**Danio rerio si:ch211-198a12.6, Si:ch211-198a12.6**

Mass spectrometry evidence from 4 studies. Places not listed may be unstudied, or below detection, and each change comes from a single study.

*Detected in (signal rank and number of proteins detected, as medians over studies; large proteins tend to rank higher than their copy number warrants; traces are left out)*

• larva  no. 1500 of 6000 (1 study)
• larval trunk  no. 1700 of 5700 (1 study)
• embryo  no. 2000 of 7700 (1 study)
• atrium  no. 3000 of 5300 (1 study)
• ventricle  no. 3200 of 5000 (1 study)